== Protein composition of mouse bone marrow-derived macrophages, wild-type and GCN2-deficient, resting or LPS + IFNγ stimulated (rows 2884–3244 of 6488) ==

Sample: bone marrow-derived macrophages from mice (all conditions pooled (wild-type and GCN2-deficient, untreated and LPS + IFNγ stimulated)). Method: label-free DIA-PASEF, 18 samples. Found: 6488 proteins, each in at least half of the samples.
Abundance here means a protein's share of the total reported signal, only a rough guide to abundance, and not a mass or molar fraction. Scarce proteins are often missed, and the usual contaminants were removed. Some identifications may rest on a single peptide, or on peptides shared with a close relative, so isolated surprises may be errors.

rank,gene,protein,amount (ppm),found_in
2884,Nup155,Nuclear pore complex protein Nup155,36,18/18
2885,Ccs,Copper chaperone for superoxide dismutase,36,18/18
2886,Smarcb1,SWI/SNF-related matrix-associated actin-dependent regulator of chromatin subfamily B member 1,35,18/18
2887,Zc3h15,Zinc finger CCCH domain-containing protein 15,35,18/18
2888,Impdh1,Inosine-5'-monophosphate dehydrogenase 1,35,18/18
2889,Ccdc25,Coiled-coil domain-containing protein 25,35,18/18
2890,Mdp1,Magnesium-dependent phosphatase 1,35,18/18
2891,Ado,2-aminoethanethiol dioxygenase,35,18/18
2892,Zpr1,Zinc finger protein ZPR1,35,18/18
2893,Gss,Glutathione synthetase,35,18/18
2894,Herc6,E3 ISG15--protein ligase Herc6,35,18/18
2895,Pltp,Phospholipid transfer protein,35,18/18
2896,Slc2a1,"Solute carrier family 2, facilitated glucose transporter member 1",35,18/18
2897,Procr,Endothelial protein C receptor,35,18/18
2898,Ugdh,UDP-glucose 6-dehydrogenase,35,18/18
2899,Tsnax,Translin-associated protein X,35,18/18
2900,Lyrm4,LYR motif-containing protein 4,35,18/18
2901,Ss18,Protein SSXT,35,18/18
2902,Hspa4l,Heat shock 70 kDa protein 4L,35,18/18
2903,Pigt,GPI-anchor transamidase component PIGT,35,18/18
2904,Tmem126a,Transmembrane protein 126A,35,18/18
2905,Commd5,COMM domain-containing protein 5,35,18/18
2906,Rfc3,Replication factor C subunit 3,35,18/18
2907,Fer,Tyrosine-protein kinase Fer,35,18/18
2908,Slc35b2,Adenosine 3'-phospho 5'-phosphosulfate transporter 1,35,18/18
2909,Dguok,"Deoxyguanosine kinase, mitochondrial",35,18/18
2910,Rpia,Ribose-5-phosphate isomerase,35,18/18
2911,Gga2,ADP-ribosylation factor-binding protein GGA2,35,18/18
2912,Peds1,Plasmanylethanolamine desaturase 1,35,18/18
2913,Ubfd1,Ubiquitin domain-containing protein UBFD1,35,18/18
2914,Stx3,Syntaxin-3,35,18/18
2915,Vnn1,Pantetheinase,35,18/18
2916,Eif2b2,Translation initiation factor eIF2B subunit beta,35,18/18
2917,Abcd3,ATP-binding cassette sub-family D member 3,35,18/18
2918,Chrac1,Chromatin accessibility complex protein 1,35,18/18
2919,Apool,MICOS complex subunit Mic27,35,18/18
2920,Dcaf7,DDB1- and CUL4-associated factor 7,35,18/18
2921,Nhlrc2,NHL repeat-containing protein 2,35,18/18
2922,Urod,Uroporphyrinogen decarboxylase,35,18/18
2923,Gbf1,Golgi-specific brefeldin A-resistance guanine nucleotide exchange factor 1,35,18/18
2924,Cpeb4,Cytoplasmic polyadenylation element-binding protein 4,35,18/18
2925,Cebpb,CCAAT/enhancer-binding protein beta,35,18/18
2926,Srek1,Splicing regulatory glutamine/lysine-rich protein 1,35,18/18
2927,Rbm12b2/Rbm12b1,RNA-binding protein 12B-B,35,16/18
2928,Fam98b,Protein FAM98B,34,18/18
2929,Me1,NADP-dependent malic enzyme,34,18/18
2930,Fundc2,FUN14 domain-containing protein 2,34,18/18
2931,Tspyl5,Testis-specific Y-encoded-like protein 5,34,17/18
2932,Vps50,Syndetin,34,18/18
2933,Shmt1,"Serine hydroxymethyltransferase, cytosolic",34,18/18
2934,Cd99,CD99 antigen,34,18/18
2935,Snx30,Sorting nexin-30,34,18/18
2936,Aarsd1,Alanyl-tRNA editing protein Aarsd1,34,18/18
2937,Rabep2,Rab GTPase-binding effector protein 2,34,18/18
2938,Xylt2,Xylosyltransferase 2,34,18/18
2939,Noc2l,Nucleolar complex protein 2 homolog,34,18/18
2940,Gtf2f2,General transcription factor IIF subunit 2,34,18/18
2941,Aak1,AP2-associated protein kinase 1,34,18/18
2942,Srxn1,Sulfiredoxin-1,34,18/18
2943,Nubp2,Cytosolic Fe-S cluster assembly factor NUBP2,34,18/18
2944,Gm20509,Predicted gene 20509,34,18/18
2945,Myd88,Myeloid differentiation primary response protein MyD88,34,18/18
2946,Ahcyl1,S-adenosylhomocysteine hydrolase-like protein 1,34,18/18
2947,Lsm12,Protein LSM12,34,18/18
2948,Pak1ip1,p21-activated protein kinase-interacting protein 1,34,18/18
2949,Lpcat1,Lysophosphatidylcholine acyltransferase 1,34,18/18
2950,Plekha2,Pleckstrin homology domain-containing family A member 2,34,18/18
2951,Hdac1,Histone deacetylase 1,34,18/18
2952,Eif2b4,Translation initiation factor eIF2B subunit delta,34,18/18
2953,Cdk18,Cyclin-dependent kinase 18,34,18/18
2954,Rnaseh2c,Ribonuclease H2 subunit C,34,18/18
2955,Dlgap4,Disks large-associated protein 4,34,18/18
2956,Slc15a3,Solute carrier family 15 member 3,34,18/18
2957,Rbm7,RNA-binding protein 7,34,18/18
2958,Cggbp1,CGG triplet repeat-binding protein 1,34,18/18
2959,Adam10,Disintegrin and metalloproteinase domain-containing protein 10,34,18/18
2960,Mapk9,Mitogen-activated protein kinase 9,34,18/18
2961,Scamp1,Secretory carrier-associated membrane protein 1,34,18/18
2962,Ppa2,"Inorganic pyrophosphatase 2, mitochondrial",34,18/18
2963,Far1,Fatty acyl-CoA reductase 1,34,18/18
2964,Yipf3,Protein YIPF3,34,18/18
2965,Cpsf3,Cleavage and polyadenylation specificity factor subunit 3,34,18/18
2966,Prpf4,U4/U6 small nuclear ribonucleoprotein Prp4,34,18/18
2967,Htt,Huntingtin,34,18/18
2968,Araf,Serine/threonine-protein kinase A-Raf,34,18/18
2969,Flot1,Flotillin-1,33,18/18
2970,Akt2,RAC-beta serine/threonine-protein kinase,33,18/18
2971,Trim56,E3 ubiquitin-protein ligase TRIM56,33,18/18
2972,Rrm2,Ribonucleoside-diphosphate reductase subunit M2,33,16/18
2973,Mnat1,CDK-activating kinase assembly factor MAT1,33,16/18
2974,Fkbp8,Peptidyl-prolyl cis-trans isomerase FKBP8,33,18/18
2975,Gas7,Growth arrest-specific protein 7,33,18/18
2976,Ybx3,Y-box-binding protein 3,33,18/18
2977,Ift22,Intraflagellar transport protein 22 homolog,33,18/18
2978,Smcr8,Guanine nucleotide exchange protein SMCR8,33,18/18
2979,Trappc8,Trafficking protein particle complex 8,33,18/18
2980,Fxyd5,FXYD domain-containing ion transport regulator 5,33,18/18
2981,Sp140,Sp140 nuclear body protein,33,18/18
2982,Mmgt1,ER membrane protein complex subunit 5,33,18/18
2983,Zfr,Zinc finger RNA-binding protein,33,18/18
2984,Ddx41,Probable ATP-dependent RNA helicase DDX41,33,18/18
2985,Ubqln2,Ubiquilin-2,33,18/18
2986,Fam114a2,Protein FAM114A2,33,18/18
2987,Usp18,Ubl carboxyl-terminal hydrolase 18,33,18/18
2988,Cdk2,Cyclin-dependent kinase 2,33,18/18
2989,Vrk2,Serine/threonine-protein kinase VRK2,33,18/18
2990,Rwdd1,RWD domain-containing protein 1,33,18/18
2991,Ly75,Lymphocyte antigen 75,33,17/18
2992,Tle3,Transducin-like enhancer protein 3,33,18/18
2993,Nudt9,"ADP-ribose pyrophosphatase, mitochondrial",33,18/18
2994,Ago1,Protein argonaute-1,33,18/18
2995,Arhgap10,Rho GTPase-activating protein 10,33,18/18
2996,Rfc5,Replication factor C subunit 5,33,18/18
2997,Bud31,Protein BUD31 homolog,33,18/18
2998,Rnf114,E3 ubiquitin-protein ligase RNF114,33,18/18
2999,Mmut,"Methylmalonyl-CoA mutase, mitochondrial",33,18/18
3000,Fgd3,"FYVE, RhoGEF and PH domain-containing protein 3",33,18/18
3001,Rpe,Ribulose-phosphate 3-epimerase,33,18/18
3002,Pds5a,Sister chromatid cohesion protein PDS5 homolog A,33,18/18
3003,Cnot9,CCR4-NOT transcription complex subunit 9,33,18/18
3004,Bcas3,BCAS3 microtubule associated cell migration factor,33,18/18
3005,Trappc13,Trafficking protein particle complex subunit 13,33,18/18
3006,Pdk1,"[Pyruvate dehydrogenase (acetyl-transferring)] kinase isozyme 1, mitochondrial",33,18/18
3007,Mrps22,Small ribosomal subunit protein mS22,33,18/18
3008,Mfge8,Lactadherin,33,18/18
3009,Pik3r4,Phosphoinositide 3-kinase regulatory subunit 4,33,18/18
3010,Zcchc8,Zinc finger CCHC domain-containing protein 8,33,18/18
3011,Rhot1,Mitochondrial Rho GTPase 1,33,18/18
3012,Lrrc40,Leucine-rich repeat-containing protein 40,33,18/18
3013,Pde12,"2',5'-phosphodiesterase 12",33,18/18
3014,Thoc1,THO complex subunit 1,33,18/18
3015,Cd93,Complement component C1q receptor,33,18/18
3016,Ppox,Protoporphyrinogen oxidase,33,18/18
3017,Sptlc1,Serine palmitoyltransferase 1,32,18/18
3018,Cirbp,Cold-inducible RNA-binding protein,32,18/18
3019,Gsk3a,Glycogen synthase kinase-3 alpha,32,18/18
3020,Stk3,Non-specific serine/threonine protein kinase,32,18/18
3021,Scrib,Protein scribble homolog,32,18/18
3022,Hsd17b8,(3R)-3-hydroxyacyl-CoA dehydrogenase,32,18/18
3023,Sash1,SAM and SH3 domain-containing protein 1,32,18/18
3024,Rabl6,Rab-like protein 6,32,18/18
3025,Wwp1,NEDD4-like E3 ubiquitin-protein ligase WWP1,32,18/18
3026,Gpx1,Glutathione peroxidase 1,32,18/18
3027,Rabgap1,Rab GTPase-activating protein 1,32,18/18
3028,Exosc4,Exosome complex component RRP41,32,18/18
3029,Vsir,V-type immunoglobulin domain-containing suppressor of T-cell activation,32,18/18
3030,Lilrb4b,Leukocyte immunoglobulin-like receptor subfamily B member 4B,32,18/18
3031,Ccdc124,Coiled-coil domain-containing protein 124,32,18/18
3032,Ilkap,Integrin-linked kinase-associated serine/threonine phosphatase 2C,32,18/18
3033,Fam3c,Protein FAM3C,32,18/18
3034,Ccdc134,Coiled-coil domain-containing protein 134,32,18/18
3035,Mrps2,Small ribosomal subunit protein uS2m,32,18/18
3036,Maff,Transcription factor MafF,32,17/18
3037,Gbp6,Guanylate-binding protein 6,32,18/18
3038,Mov10,Putative helicase MOV-10,32,18/18
3039,Tbc1d10b,TBC1 domain family member 10B,32,18/18
3040,Acp6,Lysophosphatidic acid phosphatase type 6,32,18/18
3041,Lmbrd1,Lysosomal cobalamin transport escort protein LMBD1,32,18/18
3042,H2-T23,"H-2 class I histocompatibility antigen, D-37 alpha chain",32,18/18
3043,Pym1,Partner of Y14 and mago,32,18/18
3044,Golga3,Golgin subfamily A member 3,32,18/18
3045,Cdk4,Cyclin-dependent kinase 4,32,18/18
3046,Mavs,Mitochondrial antiviral-signaling protein,32,18/18
3047,Ndufv3,"NADH dehydrogenase [ubiquinone] flavoprotein 3, mitochondrial",32,18/18
3048,Vps33b,Vacuolar protein sorting-associated protein 33B,32,18/18
3049,Sdhc,"Succinate dehydrogenase cytochrome b560 subunit, mitochondrial",32,18/18
3050,Polr2d,DNA-directed RNA polymerase II subunit RPB4,32,18/18
3051,Adi1,Acireductone dioxygenase,32,18/18
3052,Fbxl20,F-box/LRR-repeat protein 20,32,18/18
3053,Emc10,ER membrane protein complex subunit 10,32,18/18
3054,Gtf2f1,General transcription factor IIF subunit 1,32,18/18
3055,Hmgb3,High mobility group protein B3,32,18/18
3056,Mrps16,Small ribosomal subunit protein bS16m,32,18/18
3057,Man2c1,Alpha-mannosidase 2C1,32,18/18
3058,Rnf185,E3 ubiquitin-protein ligase RNF185,32,18/18
3059,Unc45a,Protein unc-45 homolog A,32,18/18
3060,Cd300ld3,CMRF35-like molecule 3,32,18/18
3061,Sumf2,Inactive C-alpha-formylglycine-generating enzyme 2,32,18/18
3062,Cdc73,Parafibromin,32,18/18
3063,Sltm,SAFB-like transcription modulator,32,18/18
3064,Stag2,Cohesin subunit SA-2,32,18/18
3065,Acaca,Acetyl-CoA carboxylase 1,32,18/18
3066,Nudt16,U8 snoRNA-decapping enzyme,32,18/18
3067,Gatm,"Glycine amidinotransferase, mitochondrial",32,18/18
3068,Bcs1l,Mitochondrial chaperone BCS1,32,18/18
3069,Lig1,DNA ligase,31,18/18
3070,Dock1,Dedicator of cytokinesis protein 1,31,18/18
3071,Tamm41,"Phosphatidate cytidylyltransferase, mitochondrial",31,18/18
3072,Txnl4a,Thioredoxin-like protein 4A,31,18/18
3073,Ppil1,Peptidyl-prolyl cis-trans isomerase-like 1,31,18/18
3074,Arf2,ADP-ribosylation factor 2,31,18/18
3075,Ak4,"Adenylate kinase 4, mitochondrial",31,18/18
3076,Rabgef1,Rab5 GDP/GTP exchange factor,31,18/18
3077,Ube2j1,Ubiquitin-conjugating enzyme E2 J1,31,18/18
3078,Kpna6,Importin subunit alpha-7,31,18/18
3079,Jak1,Tyrosine-protein kinase,31,18/18
3080,Mrps10,Small ribosomal subunit protein uS10m,31,18/18
3081,Polr2c,DNA-directed RNA polymerase II subunit RPB3,31,18/18
3082,Cnot10,CCR4-NOT transcription complex subunit 10,31,18/18
3083,Mindy1,Ubiquitin carboxyl-terminal hydrolase MINDY-1,31,18/18
3084,Trip13,Pachytene checkpoint protein 2 homolog,31,18/18
3085,Nlrp3,"NACHT, LRR and PYD domains-containing protein 3",31,18/18
3086,Gtf2e2,General transcription factor IIE subunit 2,31,18/18
3087,Gys1,"Glycogen [starch] synthase, muscle",31,18/18
3088,Kif3a,Kinesin-like protein KIF3A,31,18/18
3089,Plaat3,Phospholipase A and acyltransferase 3,31,18/18
3090,Pla2g7,Platelet-activating factor acetylhydrolase,31,18/18
3091,Pycr1,"Pyrroline-5-carboxylate reductase 1, mitochondrial",31,18/18
3092,Clcn5,H(+)/Cl(-) exchange transporter 5,31,18/18
3093,Osbpl7,Oxysterol-binding protein,31,18/18
3094,Mrpl22,Large ribosomal subunit protein uL22m,31,18/18
3095,Nagpa,N-acetylglucosamine-1-phosphodiester alpha-N-acetylglucosaminidase,31,18/18
3096,Mtx2,Metaxin-2,31,18/18
3097,Lsm5,U6 snRNA-associated Sm-like protein LSm5,31,18/18
3098,Rhbdf2,Inactive rhomboid protein 2,31,18/18
3099,Ptcd3,Small ribosomal subunit protein mS39,31,18/18
3100,Cog6,Conserved oligomeric Golgi complex subunit 6,31,18/18
3101,Eif2s3y,"Eukaryotic translation initiation factor 2 subunit 3, Y-linked",31,18/18
3102,Hat1,Histone acetyltransferase type B catalytic subunit,31,18/18
3103,Dap3,Small ribosomal subunit protein mS29,31,18/18
3104,Ppcs,Phosphopantothenate--cysteine ligase,31,18/18
3105,Slc23a2,Solute carrier family 23 member 2,31,18/18
3106,Dcp1a,mRNA-decapping enzyme 1A,31,18/18
3107,Trappc11,Trafficking protein particle complex subunit 11,31,18/18
3108,Psmd10,26S proteasome non-ATPase regulatory subunit 10,31,18/18
3109,Gigyf2,GRB10-interacting GYF protein 2,31,18/18
3110,Arfgap1,ADP-ribosylation factor GTPase-activating protein 1,31,18/18
3111,Bloc1s1,Biogenesis of lysosome-related organelles complex 1 subunit 1,31,18/18
3112,Naaa,N-acylethanolamine-hydrolyzing acid amidase,31,18/18
3113,Wdr77,Methylosome protein WDR77,31,18/18
3114,Pts,6-pyruvoyl tetrahydrobiopterin synthase,31,18/18
3115,Akr7a2,Aflatoxin B1 aldehyde reductase member 2,31,18/18
3116,Hras,GTPase HRas,31,18/18
3117,Map7d1,MAP7 domain-containing protein 1,31,18/18
3118,Xrn1,5'-3' exoribonuclease 1,31,18/18
3119,Ebna1bp2,Probable rRNA-processing protein EBP2,31,18/18
3120,Mrpl4,Large ribosomal subunit protein uL4m,31,18/18
3121,Armcx3,Armadillo repeat-containing X-linked protein 3,31,18/18
3122,Nop16,Nucleolar protein 16,31,18/18
3123,Zfpl1,Zinc finger protein-like 1,30,18/18
3124,Wdr11,WD repeat-containing protein 11,30,18/18
3125,Scaf4,SR-related and CTD-associated factor 4,30,18/18
3126,Prpf38a,Pre-mRNA-splicing factor 38A,30,18/18
3127,Slamf7,SLAM family member 7,30,18/18
3128,Lcmt1,Leucine carboxyl methyltransferase 1,30,18/18
3129,Hccs,Holocytochrome c-type synthase,30,18/18
3130,Etv6,Transcription factor ETV6,30,18/18
3131,Bag5,BAG family molecular chaperone regulator 5,30,18/18
3132,Slc26a11,Sodium-independent sulfate anion transporter,30,18/18
3133,Nfyb,Nuclear transcription factor Y subunit beta,30,18/18
3134,Palld,Palladin,30,18/18
3135,Ankrd44,Serine/threonine-protein phosphatase 6 regulatory ankyrin repeat subunit B,30,18/18
3136,Yipf4,Protein YIPF4,30,18/18
3137,Fxr2,Fragile X mental retardation syndrome-related protein 2,30,18/18
3138,Brcc3,Lys-63-specific deubiquitinase BRCC36,30,18/18
3139,Sec11c,Signal peptidase complex catalytic subunit SEC11C,30,18/18
3140,Chmp6,Charged multivesicular body protein 6,30,18/18
3141,Pdcd11,Protein RRP5 homolog,30,18/18
3142,Acp5,Tartrate-resistant acid phosphatase type 5,30,18/18
3143,Cbx5,Chromobox protein homolog 5,30,18/18
3144,Hars2,"Histidine--tRNA ligase, mitochondrial",30,18/18
3145,Sh3glb2,Endophilin-B2,30,18/18
3146,Wdr82,WD repeat-containing protein 82,30,18/18
3147,Isg20,Interferon-stimulated gene 20 kDa protein,30,18/18
3148,Eras,GTPase ERas,30,18/18
3149,Ckmt1/Ckmt2,"Creatine kinase U-type, mitochondrial",30,18/18
3150,Mbd2,Methyl-CpG-binding domain protein 2,30,18/18
3151,Aida,"Axin interactor, dorsalization-associated protein",30,18/18
3152,Tbc1d9b,TBC1 domain family member 9B,30,18/18
3153,Gid8,Glucose-induced degradation protein 8 homolog,30,18/18
3154,Sel1l,Protein sel-1 homolog 1,30,18/18
3155,Speg,Striated muscle-specific serine/threonine-protein kinase,30,18/18
3156,Mrps34,Small ribosomal subunit protein mS34,30,18/18
3157,Clybl,"Citramalyl-CoA lyase, mitochondrial",30,18/18
3158,Becn1,Beclin-1,30,18/18
3159,Cnrip1,CB1 cannabinoid receptor-interacting protein 1,30,18/18
3160,Gde1,Glycerophosphodiester phosphodiesterase 1,30,18/18
3161,Tra2a,Transformer-2 protein homolog alpha,30,18/18
3162,Slc35f6,Solute carrier family 35 member F6,30,18/18
3163,Glyr1,Glyoxylate reductase 1 homolog,30,18/18
3164,Alad,Delta-aminolevulinic acid dehydratase,30,18/18
3165,Eif4g3,Eukaryotic translation initiation factor 4 gamma 3,30,18/18
3166,Srrm2,Serine/arginine repetitive matrix protein 2,30,18/18
3167,Ptgr3,Prostaglandin reductase-3,30,18/18
3168,Tbl1xr1,F-box-like/WD repeat-containing protein TBL1XR1,30,18/18
3169,Tcof1,Treacle protein,30,18/18
3170,Timm23,Mitochondrial import inner membrane translocase subunit Tim23,30,18/18
3171,Atg4b,Cysteine protease,30,18/18
3172,Stx6,Syntaxin-6,30,18/18
3173,Wdr7,WD repeat-containing protein 7,30,18/18
3174,Prkd3,Serine/threonine-protein kinase D3,30,18/18
3175,Siae,Sialate O-acetylesterase,30,18/18
3176,Bicd2,Protein bicaudal D homolog 2,30,18/18
3177,B4galt1,"Beta-1,4-galactosyltransferase 1",29,18/18
3178,D17h6s53e,Uncharacterized protein C6orf47 homolog,29,18/18
3179,Poldip2,Polymerase delta-interacting protein 2,29,18/18
3180,Myl12a,"Myosin, light chain 12A, regulatory, non-sarcomeric",29,18/18
3181,Calhm6,Calcium homeostasis modulator protein 6,29,14/18
3182,Vps36,Vacuolar protein-sorting-associated protein 36,29,18/18
3183,H2-Aa,"H-2 class II histocompatibility antigen, A-B alpha chain",29,18/18
3184,Yipf1,Protein YIPF1,29,18/18
3185,Slfn1,Schlafen family member 1,29,16/18
3186,Mcee,"Methylmalonyl-CoA epimerase, mitochondrial",29,18/18
3187,Nelfb,Negative elongation factor B,29,18/18
3188,Ppm1a,Protein phosphatase 1A,29,18/18
3189,Mettl7a1,Methyltransferase-like 7A1,29,18/18
3190,St3gal1,"CMP-N-acetylneuraminate-beta-galactosamide-alpha-2,3-sialyltransferase 1",29,18/18
3191,Supt6h,Transcription elongation factor SPT6,29,18/18
3192,Rfc2,Replication factor C subunit 2,29,18/18
3193,Junb,Transcription factor JunB,29,18/18
3194,Stub1,E3 ubiquitin-protein ligase CHIP,29,18/18
3195,Tomm6,Mitochondrial import receptor subunit TOM6 homolog,29,18/18
3196,Fads1,Acyl-CoA (8-3)-desaturase,29,17/18
3197,Lrrc20,Leucine-rich repeat-containing protein 20,29,18/18
3198,Ints4,Integrator complex subunit 4,29,18/18
3199,Pik3cd,"Phosphatidylinositol-4,5-bisphosphate 3-kinase",29,18/18
3200,Nit1,Deaminated glutathione amidase,29,18/18
3201,Dctn6,Dynactin subunit 6,29,18/18
3202,Spag7,Sperm-associated antigen 7,29,18/18
3203,Hycc1,Hyccin,29,18/18
3204,Rpa3,Replication protein A 14 kDa subunit,29,18/18
3205,As3mt,Arsenite methyltransferase,29,18/18
3206,Cnpy4,Protein canopy homolog 4,29,18/18
3207,Chmp1b2,Charged multivesicular body protein 1B2,29,18/18
3208,Dap,Death-associated protein 1,29,18/18
3209,Phpt1,14 kDa phosphohistidine phosphatase,29,18/18
3210,Prp4k,Serine/threonine-protein kinase PRP4 homolog,29,18/18
3211,Usp24,Ubiquitin carboxyl-terminal hydrolase 24,29,18/18
3212,Pafah2,"Platelet-activating factor acetylhydrolase 2, cytoplasmic",29,18/18
3213,Dpp9,Dipeptidyl peptidase 9,29,18/18
3214,Iscu,Iron-sulfur cluster assembly enzyme ISCU,29,18/18
3215,Usp19,Ubiquitin carboxyl-terminal hydrolase 19,29,18/18
3216,Hspa2,Heat shock-related 70 kDa protein 2,29,18/18
3217,Praf2,PRA1 family protein 2,29,18/18
3218,Gsk3b,Glycogen synthase kinase-3 beta,29,18/18
3219,Mpi,Mannose-6-phosphate isomerase,29,18/18
3220,Fdxr,"NADPH:adrenodoxin oxidoreductase, mitochondrial",29,18/18
3221,Nedd4l,HECT-type E3 ubiquitin transferase,29,18/18
3222,Nipsnap1,Protein NipSnap homolog 1,29,18/18
3223,Tmem106b,Transmembrane protein 106B,29,18/18
3224,Nlrx1,NLR family member X1,29,18/18
3225,Dhrs3,Short-chain dehydrogenase/reductase 3,29,18/18
3226,Acox1,Peroxisomal acyl-coenzyme A oxidase 1,29,18/18
3227,Eif1ax,"Eukaryotic translation initiation factor 1A, X-chromosomal",29,18/18
3228,Thumpd3,tRNA (guanine(6)-N(2))-methyltransferase THUMP3,29,18/18
3229,Slc31a2,Protein SLC31A2,29,18/18
3230,Fip1l1,Pre-mRNA 3'-end-processing factor FIP1,29,18/18
3231,Rab6b,Ras-related protein Rab-6B,29,18/18
3232,Micos13,MICOS complex subunit MIC13,29,18/18
3233,Stam2,Signal transducing adapter molecule 2,29,18/18
3234,Chkb,Choline/ethanolamine kinase,29,18/18
3235,Keap1,Kelch-like ECH-associated protein 1,29,18/18
3236,Akap10,"A-kinase anchor protein 10, mitochondrial",29,18/18
3237,Wdr33,pre-mRNA 3' end processing protein WDR33,29,18/18
3238,Mitf,Microphthalmia-associated transcription factor,29,18/18
3239,Herc4,Probable E3 ubiquitin-protein ligase HERC4,29,18/18
3240,Mrpl9,Large ribosomal subunit protein bL9m,29,18/18
3241,Micu1,"Calcium uptake protein 1, mitochondrial",29,18/18
3242,Ikbkg,NF-kappa-B essential modulator,29,18/18
3243,Gnl1,Guanine nucleotide-binding protein-like 1,28,18/18
3244,Gm56451,"Predicted gene, 56451",28,18/18